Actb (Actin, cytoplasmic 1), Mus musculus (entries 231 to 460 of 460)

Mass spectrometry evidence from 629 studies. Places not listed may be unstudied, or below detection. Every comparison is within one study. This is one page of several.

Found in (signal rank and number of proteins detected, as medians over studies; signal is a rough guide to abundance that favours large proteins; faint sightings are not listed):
* pre-B cells  rank 480 of 3000 (2 studies, 320 to 640)
* anterior presomitic mesoderm  rank 780 of 7500 (1 study)
* efferent mesenteric lymph  rank 170 of 350 (1 study)
* somites  rank 800 of 7500 (1 study)
* spleen T cells  rank 540 of 3300 (1 study)
* pulmonary artery smooth muscle cells  rank 470 of 2200 (1 study)
* reticulocytes  rank 500 of 2000 (1 study)
* peritoneal mast cells  rank 780 of 4700 (1 study)
* kidney medullary cells  rank 880 of 4200 (1 study)
* cardiomyocytes  rank 1000 of 5800 (2 studies, 120 to 2000)
* podocytes  rank 1000 of 5500 (2 studies, 1 to 2100)
* cecal microbiota (microbial community with Mus musculus)  rank 1200 of 5900 (1 study)
* prostate  rank 990 of 3100 (2 studies, 290 to 1700)
* macrophages  rank 1300 of 5500 (2 studies, 2 to 2600)
* late 1-cell embryo  rank 1300 of 5200 (2 studies, 64 to 2500)
* preosteoclasts  rank 1400 of 5600 (1 study)
* cardiac outflow tract  rank 1900 of 6200 (1 study)
* IMG microglial cells  rank 2400 of 7700 (2 studies, 2400 to 2500)
* adipose tissue  rank 3300 of 6500 (1 study)

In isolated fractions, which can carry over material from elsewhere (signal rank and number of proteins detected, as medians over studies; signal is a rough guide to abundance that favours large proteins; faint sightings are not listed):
* cerebral cortex, cytosol  rank 1 of 8200 (1 study)
* cerebral cortex, synaptosomes  rank 1 of 8100 (1 study)
* hippocampus, cytosol  rank 1 of 7800 (1 study)
* hippocampus, synaptosomes  rank 1 of 5000 (3 studies, 1 to 10)
* MH-S cells, extracellular vesicles  rank 1 of 4300 (1 study)
* GT1-7 cells, light organelle pellet  rank 1 of 3500 (1 study)
* astrocytes, culture medium  rank 1 of 3400 (1 study)
* T-cell blasts, T-cell immunological synaptosomes  rank 1 of 3300 (1 study)
* T-cell blasts, exosomes  rank 1 of 3100 (1 study)
* J774 macrophages, light membranes  rank 1 of 3100 (1 study)
* cortical cultures, culture medium (Mus musculus with Human alphaherpesvirus 1)  rank 1 of 2600 (1 study)
* striatum synaptosomes, synaptosomes  rank 1 of 2500 (1 study)
* cortical cultures, culture medium  rank 1 of 2500 (1 study)
* induced regulatory T cells, cell surface  rank 1 of 2400 (1 study)
* macrophages, ribosomes  rank 1 of 1400 (1 study)
* bone marrow-derived macrophages, culture medium  rank 1 of 1200 (1 study)
* 4T1 cells, extracellular vesicles  rank 1 of 1100 (1 study)
* cytotoxic T cells, culture medium  rank 1 of 1000 (1 study)
* synaptosomes  rank 2 of 2300 (2 studies, 1 to 2)
* bone marrow, membranes  rank 3 of 8500 (1 study)
* bone marrow-derived macrophages, extracellular vesicles  rank 1 of 830 (1 study)
* Melan-A cells, extracellular vesicles  rank 1 of 830 (1 study)
* RAW264.7 cells, culture medium  rank 1 of 680 (1 study)
* T cells, extracellular vesicles  rank 1 of 620 (1 study)
* cytotoxic T cells, extracellular vesicles  rank 2 of 1100 (2 studies, 1 to 2)
* primary neurons, culture medium  rank 1 of 470 (1 study)
* bone marrow, cytoplasm  rank 4 of 7300 (1 study)
* mast cell intracellular traps, secretome  rank 1 of 440 (1 study)
* cultured cancer cell lines, extracellular vesicles  rank 2 of 1400 (1 study)
* mast cells, secretome  rank 1 of 340 (1 study)
* pancreas, extracellular matrix-enriched fraction  rank 2 of 1200 (1 study)
* lung, nuclear extract  rank 5 of 7400 (1 study)
* bone marrow-derived dendritic cells, phagosomes  rank 3 of 2300 (1 study)
* spleen, integral membranes  rank 3 of 2200 (1 study)
* Tm1 cells, culture medium  rank 2 of 940 (1 study)
* brain, synaptosomes  rank 3 of 1800 (1 study)
* cerebral cortex, synaptoneurosomes  rank 7 of 8600 (1 study)
* brain, synaptoneurosomes  rank 5 of 4300 (1 study)
* hippocampus, soluble fraction  rank 3 of 1500 (1 study)
* pancreas, soluble fraction  rank 5 of 4000 (1 study)
* gonadal white adipocytes, culture medium  rank 7 of 6900 (1 study)
* brain endothelial cells, culture medium  rank 4 of 2000 (1 study)
* RAW264.7 cells, extracellular vesicles  rank 3 of 930 (1 study)
* liver, membranes  rank 6 of 3500 (1 study)
* inferior colliculus, synaptosome-enriched P2 fraction  rank 7 of 4700 (1 study)
* Melan-a cells, culture medium  rank 3 of 850 (1 study)
* spinal cord, insoluble fraction  rank 7 of 3800 (1 study)
* urinary bladder, integral membranes  rank 5 of 1800 (1 study)
* pancreatic cancer cell lines, culture medium  rank 3 of 650 (1 study)
* SCLC cells, extracellular vesicles  rank 6 of 2300 (1 study)
* brain, membranes  rank 8 of 3900 (3 studies, 6 to 24)
* lung, integral membranes  rank 6 of 2200 (1 study)
* small intestine, extracellular vesicles  rank 4 of 900 (1 study)
* splenic dendritic cells, plasma membrane  rank 5 of 1400 (1 study)
* brain, mitochondria  rank 7 of 2400 (1 study)
* E0771 LM2 cells, plasma membrane  rank 9 of 3300 (1 study)
* RAW264.7 cells, exosomes  rank 5 of 790 (1 study)
* 4T1 cells, microvesicles  rank 4 of 460 (1 study)
* RAW264.7 cells, phagosomes  rank 10 of 2800 (1 study)
* tail tendon, soluble fraction  rank 10 of 2600 (1 study)
* dermal microvascular endothelial cells, extracellular vesicles  rank 12 of 3300 (1 study)
* 67NR cells, extracellular vesicles  rank 5 of 510 (1 study)
* hippocampus, synaptic membranes  rank 12 of 2900 (1 study)
* bone marrow-derived macrophages, phagosomes  rank 11 of 2100 (1 study)
* pancreatic stellate cells, culture medium  rank 4 of 260 (1 study)
* mouse embryonic fibroblasts, extracellular vesicles  rank 5 of 380 (1 study)
* kidney, integral membranes  rank 11 of 1700 (1 study)
* kidney, nuclear extract  rank 24 of 7200 (1 study)
* B16-F10 cells, extracellular vesicles  rank 11 of 1300 (1 study)
* liver, cytoplasm  rank 26 of 6600 (1 study)
* testis, 80S ribosomes  rank 12 of 1400 (1 study)
* K7M2 cells, extracellular vesicles  rank 9 of 700 (1 study)
* leptotene/zygotene spermatocytes, chromatin  rank 14 of 1700 (1 study)
* lung, extracellular vesicles  rank 18 of 2600 (1 study)
* GT1-7 cells, mitochondria  rank 21 of 3400 (1 study)
* bronchoalveolar lavage fluid, extracellular vesicles  rank 7 of 330 (1 study)
* striatum, synaptosomes  rank 37 of 7800 (1 study)
* kidney, extracted fraction  rank 21 of 2300 (1 study)
* pancreatic ductal adenocarcinoma cells, integrin adhesion complexes  rank 9 of 420 (1 study)
* brain, mitochondrial-derived vesicles  rank 8 of 330 (1 study)
* skeletal muscle, integral membranes  rank 15 of 1100 (1 study)
* brain, peptide fraction (molecular weight cut-off filtrate)  rank 12 of 630 (1 study)
* prefrontal cortex, synaptic membranes  rank 27 of 3100 (1 study)
* Renca cells, extracellular vesicles  rank 16 of 840 (1 study)
* primary hepatocytes, insoluble fraction  rank 26 of 2200 (1 study)
* liver, extracellular matrix  rank 30 of 2800 (1 study)
* splenic dendritic cells, intracellular compartment  rank 22 of 1500 (1 study)
* pluripotent stem cells, chromatin  rank 43 of 5600 (1 study)
* tail tendon, high salt/SDS extract  rank 20 of 1100 (1 study)
* forebrain, integral membranes  rank 27 of 1900 (1 study)
* brown adipocytes, mitochondria  rank 37 of 3200 (1 study)
* intestine, integral membranes  rank 29 of 1900 (1 study)
* lens, membranes  rank 12 of 330 (1 study)
* striatum, synaptic mitochondria  rank 22 of 1000 (1 study)
* brain, myelin  rank 18 of 640 (3 studies, 15 to 240)
* AML12 cells, extracellular vesicles  rank 11 of 240 (1 study)
* liver, nuclear extract  rank 63 of 6500 (1 study)
* prostate dorsolateral lobe, extracellular matrix  rank 28 of 1200 (1 study)
* dermal fibroblasts, culture medium  rank 36 of 1200 (2 studies, 10 to 61)
* MC3T3-E1 osteoblasts, extracellular vesicles  rank 29 of 650 (1 study)
* dermal fibroblasts, extracellular matrix  rank 16 of 180 (2 studies, 14 to 17)
* cerebellum, synaptic membranes  rank 67 of 3000 (1 study)
* pancreas, extracellular matrix  rank 18 of 200 (1 study)
* 3T3-L1 adipocytes, lipid droplets  rank 8 of 34 (1 study)
* lens, cytoskeleton  rank 20 of 200 (1 study)
* iKras PDAC cells, OOPS organic phase  rank 77 of 2600 (1 study)
* embryonic fibroblasts, cytoplasm  rank 72 of 2000 (1 study)
* blood plasma, VLDL  rank 21 of 170 (1 study)
* liver, extracellular vesicles  rank 65 of 1400 (1 study)
* spleen, amyloid fibrils  rank 16 of 77 (1 study)
* heart, integral membranes  rank 62 of 1100 (1 study)
* pancreas, peptide fraction (molecular weight cut-off filtrate)  rank 44 of 510 (1 study)
* pachytene/diplotene/diakinesis spermatocytes, chromatin  rank 96 of 2000 (1 study)
* blood plasma, extracellular vesicles  rank 90 of 1500 (3 studies, 14 to 180)
* feces, extracellular proteins (Mus musculus with microbial community)  rank 50 of 370 (1 study)
* blood serum, depleted of abundant proteins  rank 72 of 760 (2 studies, 68 to 76)
* M1 myeloid leukemia cells, cell surface  rank 79 of 800 (1 study)
* embryonic fibroblasts, membranes  rank 170 of 3700 (1 study)
* forebrain excitatory neurons, nucleus  rank 140 of 2100 (1 study)
* brain, RNA-bound proteins (XRNAX)  rank 79 of 670 (1 study)
* liver, mitochondria  rank 160 of 1800 (4 studies, 120 to 180)
* brown adipose tissue, mitochondria  rank 200 of 1300 (2 studies, 84 to 310)
* embryonic stem cells, nuclear extract  rank 340 of 3800 (1 study)
* brain, extracellular vesicles  rank 370 of 3700 (1 study)
* striatum, synaptic membranes  rank 330 of 3000 (1 study)
* heart, decellularized extracellular matrix  rank 480 of 2600 (1 study)
* iKras PDAC cells, RNA-bound proteins (OOPS interface)  rank 520 of 2200 (1 study)
* embryonic stem cells, nucleus  rank 1600 of 6700 (1 study)

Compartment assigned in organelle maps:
* cytosol  RAW264.7 cells
* actin cytoskeleton  tibialis anterior muscle

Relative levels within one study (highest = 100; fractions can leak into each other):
* intestinal smooth muscle 100, intestinal villus 44, intestinal crypt (Paneth cell-enriched) 40
* late 1-cell embryo 100, 4-cell embryo 71, late 2-cell embryo 66, morula 51, down to 8-cell embryo 14
* cultured microglia 100, microglia 70, BV-2 cells 18
* brain 100, kidney 73, liver 44
* fractions of 4T1 cells: blebbisomes 100, large extracellular vesicles 23, motile vesicles 19, 2800 g pellet 14, down to small extracellular vesicles 9

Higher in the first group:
* day 17 vs day 15, in amniotic fluid of mouse fetuses: 2.5× (n=3)
* day 17 vs day 11, in amniotic fluid of mouse fetuses: 2× (n=3)
* rapamycin vs no rapamycin, both with anti-IgM + anti-CD40 + IL-4, in primary B cells from mouse lymph nodes, activated in culture: 1.8× (n=3)
* blastocyst vs full-grown oocyte, in blastocysts from C57BL/6J female x PWK/PhJ male mice, cultured in vitro from 8-cell embryos vs full-grown oocytes of C57BL/6J female mice: quantified only in Blastocyst (n=2)
* malaria-associated ARDS at 7 days post-infection vs uninfected control, in serum of adult male DBA/2 mice: 12× (n=4)
* malaria-associated ARDS at 9 days post-infection vs uninfected control, in serum of adult male DBA/2 mice: 9.3× (n=4)
* malaria-associated ARDS at 7 days post-infection vs uninfected control, in DTT/ACN-treated serum of adult male DBA/2 mice: 10× (n=4)
* malaria-associated ARDS at 9 days post-infection vs uninfected control, in DTT/ACN-treated serum of adult male DBA/2 mice: 3.4× (n=4); this study has 2 more such comparisons
* Compound 27 Elovl1 inhibitor (7 days) vs vehicle, in membrane fraction of bone marrow cells from INR leukemic mice co-cultured with bone marrow endothelial cells: 1.8× (n=3)
* LPS (48 h) vs unchallenged, wild type mice, in bronchoalveolar lavage fluid of mice: 2.6×
* LPS (48 h) vs unchallenged, mannose receptor knockout mice, in bronchoalveolar lavage fluid of mice: 3.2×
* 8 weeks high-fat diet vs 8 weeks regular chow, in epididymal visceral white adipose tissue of mice: 1.9× (n=5)
* 4 weeks high-fat diet then 4 weeks chow vs 8 weeks regular chow, in epididymal visceral white adipose tissue of mice: 2.3× (n=5)
* medium from Atg7 knockout adipocytes vs medium from wild type adipocytes, both on high-fat diet, in medium conditioned for 24 h by gonadal white adipose tissue adipocytes from high-fat-diet-fed mice: 1.6× (n=4)
* Lrrc58 siRNA B vs scramble siRNA, in primary hepatocytes isolated from mouse liver, cultured: 1.8× (n=5)
* day 4 neutrophils vs day 0 progenitors, control cells, in neutrophils differentiated from mouse Hoxb8 cells for 4 days vs mouse Hoxb8 cell-derived progenitors, before differentiation: 5× (n=3)
* LPS (24 h) vs untreated, in wild type cells, in immortalized adult-derived mouse microglial (IMG) cells: 1.6× (n=3)
* hepatocyte-specific Atg7 knockout vs control, in cytoplasmic fraction of livers from 3-month-old C57BL/6 mice: 1.6×
* hepatocyte Atg7 knockout with p62 S351A vs control, in cytoplasmic fraction of livers from 3-month-old C57BL/6 mice: 1.5×
* Ndufs4 knockout vs non-targeting control, in allograft tumors of mouse melanoma cells grown in C57BL/6 mice: 1.4× (n=4)
* morula vs 8-cell embryo, in mouse oocytes and preimplantation embryos: 3.1× (n=3)
* postnatal day 5 vs day 2, in oocytes isolated from mouse ovaries: 1.5× (n=6)
* Mfn2 knockout vs control, at 8 weeks, in YFP-high sorted Purkinje neurons of mice: 1.7× (n=3)
* IFN-γ and LPS (24 h) vs untreated, in mouse RAW264.7 macrophage cell line: 2.1× (n=3, technical repeats)
* repeated LPS stimulation (LPS-tolerant) vs untreated, in serum-free culture medium (secretome) of mouse RAW264.7 macrophages: 1.7× (n=4)
* IFN-γ activation vs resting, in phagosomes isolated from RAW264.7 mouse macrophages: 1.9× (n=3)
* Pkp2 conditional knockout vs control, in right ventricle of mice: 4.7× (n=5)
* 4 weeks vs 1 week of age, in spleen of C57BL/6J mice: 1.7× (n=10)
* high-fat diet vs control diet, in visceral white adipose tissue of adult male C57BL/6 mice: 1.8× (n=6)

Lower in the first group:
* 8-cell embryo vs 4-cell embryo, in mouse oocytes and preimplantation embryos: 4.8× (n=3)
* LPS + IL-4 stimulation vs naive, in primary B cells from mouse lymph nodes, activated in culture: 2× (n=3)
* activated vs naive, in primary B cells from mouse lymph nodes: 1.5× (n=3)
* LPS and IL-4 (24 h) vs naive, in CD19+ B cells sorted from lymph nodes of adult C57BL/6 mice: 1.6× (n=3)
* anti-CD40 + IL-4 (40 h) vs naive, in B cells purified from lymph nodes of adult C57BL/6 mice: 2× (n=3)
* anti-IgM + anti-CD40 + IL-4 (40 h) vs naive, in B cells purified from lymph nodes of adult C57BL/6 mice: 2× (n=3)
* anti-IgM + IL-4 (40 h) vs naive, in B cells purified from lymph nodes of adult C57BL/6 mice: 2.6× (n=3)
* leukemia with homozygous mutant IL7R vs control pro/pre-B cells, in sorted CD45-intermediate B220-intermediate IgM-negative pro- and pre-B cell precursors from bone marrow of mice: 1.6× (n=3)
* Beng50 vs untreated, wild-type cells, in cultured mouse cells with wild-type ZNG1: 1.6× (n=4)
* DEN-induced tumor vs saline-treated liver, in mitochondria isolated from liver of adult C3H/HeJ mice: 1.7× (n=8)
* DEN-induced tumor vs nontumor tissue of DEN-treated mice, in mitochondria isolated from liver of adult C3H/HeJ mice: 1.6× (n=9)
* metaphase I vs germinal vesicle stage, in fully grown oocytes of adult mice: 2.1× (n=2)

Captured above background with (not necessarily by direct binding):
* anti-gephyrin antibody 3B11 pull-down vs control IgG pull-down, in pull-downs with anti-gephyrin or control binders from cortex and hippocampus lysates of adult C57BL/6J mice vs pull-downs with control IgG from cortex and hippocampus lysates of adult C57BL/6J mice: 2.7× (n=3, technical repeats)
* anti-gephyrin DARPin-hFc 27G2 pull-down vs control DARPin E3_5-hFc pull-down, in pull-downs with anti-gephyrin or control binders from cortex and hippocampus lysates of adult C57BL/6J mice: 2.4× (n=3, technical repeats)
* TurboID-expressing cells vs untransduced cells, both with biotin and PBS, in streptavidin pull-downs of biotinylated proteins from BV-2 mouse microglia expressing TurboID alone vs streptavidin pull-downs of biotinylated proteins from untransduced BV-2 mouse microglia: 2.1× (n=3)
* GFP-Eps8 pull-down vs GFP alone, both treated with 50 µM CK-666 for 1 h, in anti-GFP pull-downs from mouse CAD cells: 19× (n=5)
* PI(3,4,5)P3 beads vs control beads, in PIP-bead pull-downs from mouse CD4+ T cells: 12× (n=2)
* PI(4,5)P2 beads vs control beads, in PIP-bead pull-downs from mouse CD4+ T cells: 6.3× (n=2)
* anti-14-3-3θ pull-down vs rabbit IgG pull-down in Cre control mice, in anti-14-3-3θ pull-downs from cortex of 3-month-old mice vs rabbit IgG control pull-downs from cortex of 3-month-old mice: 2.6× (n=12)
* BirA*-Roquin-1 pull-down vs BirA* alone, in streptavidin pull-downs of BirA*-fusion proximity labeling in mouse embryonic fibroblasts (MEFs): 5.1× (n=4)
* TurboID pull-down vs general negative control, in TurboID streptavidin pull-downs from mouse embryonic fibroblast cells: 2.2× (n=5)
* TELS1-V5-GFP induced pull-down vs uninduced control pull-down, in GFP-trap pull-downs from mouse embryonic stem cells carrying inducible TELS1-V5-GFP: 4.5× (n=2)
* APEX2-CCNF biotinylation with biotin-phenol vs without biotin-phenol, in streptavidin pull-downs from mouse N2a cells stably expressing myc-APEX2-CCNF: 3.5× (n=3)
* gamma1-COP-ultraID pull-down vs Ago2-ultraID pull-down, mock-treated, in streptavidin pull-downs from mouse P19 cells expressing gamma1-COP-ultraID vs streptavidin pull-downs from mouse P19 cells expressing ultraID-Ago2: 5.7× (n=3)
* poly(A:U) vs poly(U), in nucleic acid affinity pull-downs from lysates of mouse RAW 264.7 macrophages: 3× (n=4)

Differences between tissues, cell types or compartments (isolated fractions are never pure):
* MoVes vs small EVs, in extracellular vesicles from mouse 4T1 breast cancer cells: 2.4× higher (n=3)
* CD11b-high vs CD11b-low precursors, both from control mice, in Mus musculus bone marrow monocytes: 2.2× higher (n=4)
* cerebellum vs hippocampus, males, in Mus musculus synaptic membranes: 1.7× lower (n=4)
* GFP-positive interneurons vs GFP-negative cells, both sham, in Mus musculus: 2.4× lower (n=6)
* crypt region (Paneth cell-enriched) vs smooth muscle, in laser-capture microdissected regions of mouse small intestine: 2.4× lower (n=3)
* kidney vs brain, in Mus musculus: 1.4× lower (n=2)
* kidney vs liver, ZT4, in Mus musculus nuclear extract: 1.8× higher (n=3)
* kidney vs liver, ZT7, in Mus musculus nuclear extract: 1.7× higher (n=3)
* kidney vs liver, ZT10, in Mus musculus nuclear extract: 1.7× higher (n=3)
* liver vs brain, in Mus musculus: 2.3× lower (n=2)
* lung vs liver, ZT7, in Mus musculus nuclear extract: 5.8× higher (n=3)
* lung vs liver, ZT10, in Mus musculus nuclear extract: 4.6× higher (n=3)
* pDC vs cDC1, in Mus musculus: 1.9× lower (n=4)
* TIS vs parental cell lysate, in Mus musculus T-cell blasts: 7.4× higher (n=3)
* exosomes vs parental cell lysate, in Mus musculus T-cell blasts: 9.8× higher (n=3)
* TIS vs parental cell lysate, in Mus musculus T-cell blasts: 12× higher (n=3)
* exosomes vs parental cell lysate, in Mus musculus T-cell blasts: 2.6× higher (n=3)

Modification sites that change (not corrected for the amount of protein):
* S33 phosphorylation (P60710): 32 °C vs 37 °C, both in 350 mOsm/l medium, in quiescent primary lung fibroblasts from mice, grown to confluence in culture: 1.4× higher (n=2)
* S52 phosphorylation (P60710): pilocarpine-induced status epilepticus vs mock treatment, both 4 h after, diazepam given to both, in hippocampus of adult male C57BL/6N mice: 1.8× higher (n=4)
* S52 phosphorylation (P60710): pilocarpine-induced status epilepticus vs mock treatment, both 24 h after, diazepam given to both, in hippocampus of adult male C57BL/6N mice: 2× higher (n=4)
* S60 phosphorylation (P60710): ruxolitinib and EPO vs EPO alone, wild-type JAK2, in mouse Ba/F3 pro-B cells expressing JAK2: 1.8× lower (n=4)
* S60 phosphorylation (P60710): Ybx1 shRNA knockdown vs non-targeting shRNA, in mouse Ba/F3 pro-B cells expressing JAK2 V617F: 1.9× higher (n=4)